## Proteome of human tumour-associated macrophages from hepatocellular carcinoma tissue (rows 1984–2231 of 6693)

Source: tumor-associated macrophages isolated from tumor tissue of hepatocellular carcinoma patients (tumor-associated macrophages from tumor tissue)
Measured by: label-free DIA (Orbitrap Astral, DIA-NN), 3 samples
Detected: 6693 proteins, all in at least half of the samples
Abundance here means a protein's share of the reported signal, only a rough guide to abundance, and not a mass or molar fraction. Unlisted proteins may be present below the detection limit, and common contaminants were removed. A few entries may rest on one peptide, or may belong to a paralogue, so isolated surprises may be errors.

CAMK1D [Q8IU85]: 62 ppm; MMP1 [P03956]: 62 ppm; SPPL2A [Q8TCT8]: 62 ppm; MLEC [Q14165]: 62 ppm; GUSB [P08236]: 62 ppm; POTEJ [P0CG39]: 62 ppm; RRP15 [Q9Y3B9]: 62 ppm; SKIC8 [Q9GZS3]: 62 ppm; POP1 [Q99575]: 62 ppm; BCCIP [Q9P287]: 62 ppm; HAX1 [O00165]: 62 ppm; TMA7 [Q9Y2S6]: 62 ppm; RMDN3 [Q96TC7]: 62 ppm; TRAFD1 [O14545]: 62 ppm; WDR77 [Q9BQA1]: 62 ppm; CHTOP [Q9Y3Y2]: 62 ppm; TARS1 [P26639]: 62 ppm; ADPGK [Q9BRR6]: 62 ppm.
CTBP1 [Q13363]: 62 ppm; PPP5C [P53041]: 62 ppm; LETM1 [O95202]: 62 ppm; PRXL2A [Q9BRX8]: 62 ppm; LRIF1 [Q5T3J3]: 62 ppm; GET3 [O43681]: 62 ppm; COX7A2L [O14548]: 61 ppm; TTYH3 [Q9C0H2]: 61 ppm; IWS1 [Q96ST2]: 61 ppm; EIF1AD [Q8N9N8]: 61 ppm; GPKOW [Q92917]: 61 ppm; TFPT [P0C1Z6]: 61 ppm; MYEF2 [Q9P2K5]: 61 ppm; PURB [Q96QR8]: 61 ppm; MPV17 [A8MTD3]: 61 ppm; CEBPZ [Q03701]: 61 ppm; SEH1L [Q96EE3]: 61 ppm; ZC3H4 [Q9UPT8]: 61 ppm.
SH3GL1 [Q99961]: 61 ppm; LSM1 [O15116]: 61 ppm; MAFK [O60675]: 61 ppm; ERMP1 [Q7Z2K6]: 61 ppm; RABL3 [Q5HYI8]: 61 ppm; LYPLA1 [O75608]: 61 ppm; UTP18 [Q9Y5J1]: 61 ppm; AFG3L2 [Q9Y4W6]: 61 ppm; POR [P16435]: 61 ppm; ESYT2 [A0FGR8]: 61 ppm; SCO2 [O43819]: 61 ppm; SERPINA12 [Q8IW75]: 61 ppm; STT3A [P46977]: 61 ppm; NAA16 [Q6N069]: 61 ppm; MMAB [Q96EY8]: 61 ppm; NELFE [P18615]: 61 ppm; DOCK2 [Q92608]: 61 ppm; XPO1 [O14980]: 61 ppm.
ALDH1A3 [P47895]: 61 ppm; THOC6 [Q86W42]: 61 ppm; ATF1 [P18846]: 61 ppm; APOE [P02649]: 60 ppm; PLXNB2 [O15031]: 60 ppm; NOSIP [A0A075B6F9]: 60 ppm; POLR2D [O15514]: 60 ppm; MRPL9 [Q9BYD2]: 60 ppm; SERPINA7 [P05543]: 60 ppm; S100A9 [P06702]: 60 ppm; RCOR1 [Q9UKL0]: 60 ppm; EIF2S2 [P20042]: 60 ppm; FBLL1 [A6NHQ2]: 60 ppm; DCUN1D5 [Q9BTE7]: 60 ppm; AARS1 [P49588]: 60 ppm; TMT1B [Q6UX53]: 60 ppm; MLXIPL [Q9NP71]: 60 ppm; RAB8B [Q92930]: 60 ppm.
SART1 [O43290]: 60 ppm; BCL7A [Q4VC05]: 60 ppm; ST13P5 [Q8NFI4]: 60 ppm; LRRK1 [Q38SD2]: 60 ppm; LPXN [O60711]: 60 ppm; KARS1 [Q15046]: 60 ppm; ASS1 [P00966]: 60 ppm; SHBG [P04278]: 60 ppm; XRCC4 [Q13426]: 60 ppm; DHRS4 [Q9BTZ2]: 60 ppm; STIM1 [Q13586]: 60 ppm; PDCD11 [Q14690]: 60 ppm; ITGB7 [P26010]: 60 ppm; MAP4 [E7EVA0]: 60 ppm; USP15 [Q9Y4E8]: 59 ppm; STRAP [Q9Y3F4]: 59 ppm; MRPL47 [Q9HD33]: 59 ppm; RBM34 [P42696]: 59 ppm.
IKBIP [Q70UQ0]: 59 ppm; PI4KA [P42356]: 59 ppm; TACO1 [Q9BSH4]: 59 ppm; PAPSS1 [O43252]: 59 ppm; DTYMK [P23919]: 59 ppm; RBM6 [P78332]: 59 ppm; UBE2D3 [P61077]: 59 ppm; RABL6 [Q3YEC7]: 59 ppm; MRPL42 [Q9Y6G3]: 59 ppm; NPM3 [O75607]: 59 ppm; NKRF [O15226]: 59 ppm; MYG1 [Q9HB07]: 59 ppm; STXBP2 [M0R1A1]: 59 ppm; CD58 [P19256]: 59 ppm; PYCR1 [P32322]: 59 ppm; RPA1 [P27694]: 59 ppm; SERPINB8 [P50452]: 59 ppm; SPG7 [A0A2R8Y4L0]: 59 ppm.
STUB1 [Q9UNE7]: 59 ppm; ATP6V1D [Q9Y5K8]: 59 ppm; MRPL44 [Q9H9J2]: 59 ppm; FKBP14 [Q9NWM8]: 59 ppm; RBM26 [Q5T8P6]: 59 ppm; UBQLN4 [Q9NRR5]: 59 ppm; BAZ1B [Q9UIG0]: 59 ppm; PLG [P00747]: 59 ppm; CYP2D7 [A0A087X1C5]: 59 ppm; MYO1E [Q12965]: 59 ppm; NPLOC4 [A0A994J7H4]: 59 ppm; NT5E [P21589]: 59 ppm; GPX4 [P36969]: 58 ppm; OGT [O15294]: 58 ppm; ILK [Q13418]: 58 ppm; UBTF [P17480]: 58 ppm; SGTB [Q96EQ0]: 58 ppm; EIF4A2 [Q14240]: 58 ppm.
FAM98B [Q52LJ0]: 58 ppm; CYRIB [Q9NUQ9]: 58 ppm; CHERP [Q8IWX8]: 58 ppm; ITGAE [P38570]: 58 ppm; RPRD2 [Q5VT52]: 58 ppm; LPP [Q93052]: 58 ppm; TOP2A [P11388]: 58 ppm; RARS2 [Q5T160]: 58 ppm; CSDE1 [O75534]: 58 ppm; FGF8 [P55075]: 58 ppm; NAPRT [Q6XQN6]: 58 ppm; OGFOD3 [Q6PK18]: 58 ppm; ISY1 [Q9ULR0]: 58 ppm; RBX1 [P62877]: 58 ppm; CIAPIN1 [Q6FI81]: 58 ppm; IGBP1 [P78318]: 58 ppm; CYP4F2 [P78329]: 58 ppm; CPT1A [P50416]: 58 ppm.
E4F1 [Q66K89]: 58 ppm; SYNE2 [Q8WXH0]: 57 ppm; THOC3 [Q96J01]: 57 ppm; CEBPA [P49715]: 57 ppm; ELAVL2 [Q12926]: 57 ppm; UGP2 [Q16851]: 57 ppm; IGF2BP3 [O00425]: 57 ppm; GAK [O14976]: 57 ppm; PDCD10 [Q9BUL8]: 57 ppm; JUP [P14923]: 57 ppm; WDR26 [A0A7P0SXD0]: 57 ppm; ABHD11 [Q8NFV4]: 57 ppm; NDUFA1 [O15239]: 57 ppm; RAB3D [O95716]: 57 ppm; EMC8 [O43402]: 57 ppm; ARL8A [Q96BM9]: 57 ppm; TMEM115 [Q12893]: 57 ppm; GNPDA1 [P46926]: 57 ppm.
IGF2BP2 [Q9Y6M1]: 57 ppm; FKBP8 [Q14318]: 57 ppm; NDUFB5 [H0Y886]: 57 ppm; VBP1 [P61758]: 57 ppm; PHC2 [Q8IXK0]: 57 ppm; CEPT1 [Q9Y6K0]: 57 ppm; PPHLN1 [Q8NEY8]: 57 ppm; LIMA1 [Q9UHB6]: 57 ppm; DCXR [Q7Z4W1]: 57 ppm; ACOT7 [O00154]: 57 ppm; DDI2 [A0AA34QVL7]: 56 ppm; ACSS3 [Q9H6R3]: 56 ppm; SMG7 [Q92540]: 56 ppm; ZMAT2 [Q96NC0]: 56 ppm; DDX19A [Q9NUU7]: 56 ppm; MCM3 [P25205]: 56 ppm; PPP2R1B [P30154]: 56 ppm; PRPF31 [Q8WWY3]: 56 ppm.
DNAJB1 [P25685]: 56 ppm; UCHL3 [P15374]: 56 ppm; SLC35A4 [L0R6Q1]: 56 ppm; C8orf82 [Q6P1X6]: 56 ppm; HDDC3 [Q8N4P3]: 56 ppm; LRCH4 [O75427]: 56 ppm; MT-CO2 [P00403]: 56 ppm; DCAF1 [Q9Y4B6]: 56 ppm; PHF6 [Q8IWS0]: 56 ppm; NCBP3 [Q53F19]: 56 ppm; UTP15 [Q8TED0]: 55 ppm; PAK1IP1 [Q9NWT1]: 55 ppm; TOR2A [Q5JU69]: 55 ppm; COPS8 [Q99627]: 55 ppm; ATP6V0A1 [Q93050]: 55 ppm; MCM6 [Q14566]: 55 ppm; BPNT2 [Q9NX62]: 55 ppm; MTRES1 [Q9P0P8]: 55 ppm.
EXOSC1 [Q9Y3B2]: 55 ppm; TMEM192 [Q8IY95]: 55 ppm; receptor protein-tyrosine kinase (A0A0B4J203): 55 ppm; GFUS [Q13630]: 55 ppm; MRPL10 [Q7Z7H8]: 55 ppm; IDI1 [A0A8Q3WKR8]: 55 ppm; POLR3A [O14802]: 55 ppm; PYCARD [Q9ULZ3]: 55 ppm; SRFBP1 [Q8NEF9]: 55 ppm; TCERG1L [Q5VWI1]: 55 ppm; EIF3F [O00303]: 55 ppm; CPOX [P36551]: 55 ppm; PPP3CC [P48454]: 55 ppm; FRG1 [Q14331]: 55 ppm; ZCCHC8 [Q6NZY4]: 55 ppm; STK26 [Q9P289]: 55 ppm; RRP8 [O43159]: 55 ppm; LYRM2 [Q9NU23]: 55 ppm.
DECR2 [Q9NUI1]: 54 ppm; MTHFD1L [B7ZM99]: 54 ppm; RAD50 [Q92878]: 54 ppm; CYBA [P13498]: 54 ppm; RPS10 [P46783]: 54 ppm; SS18 [Q15532]: 54 ppm; BLMH [Q13867]: 54 ppm; SPRYD4 [Q8WW59]: 54 ppm; KIAA1328 [Q86T90]: 54 ppm; WDR3 [Q9UNX4]: 54 ppm; HCFC2 [Q9Y5Z7]: 54 ppm; TWF1 [Q12792]: 54 ppm; PYM1 [Q9BRP8]: 54 ppm; PHGDH [O43175]: 54 ppm; HDHD5 [Q9BXW7]: 54 ppm; SEC61G [P60059]: 54 ppm; NUFIP2 [Q7Z417]: 54 ppm; EIF3D [O15371]: 54 ppm.
CPVL [Q9H3G5]: 54 ppm; NXF1 [B4E227]: 54 ppm; MTREX [P42285]: 54 ppm; HTATSF1 [O43719]: 54 ppm; MORC3 [Q14149]: 54 ppm; HAT1 [A0AAG2UVM1]: 54 ppm; NOP2 [P46087]: 54 ppm; HSP90AB4P [Q58FF6]: 53 ppm; MAD1L1 [Q9Y6D9]: 53 ppm; PSAT1 [Q9Y617]: 53 ppm; Glutamyl-tRNA(Gln) amidotransferase subunit C, mitochondrial (H0YIV9): 53 ppm; MRPS26 [Q9BYN8]: 53 ppm; RPL36AL [Q969Q0]: 53 ppm; CLIP1 [J3KP58]: 53 ppm.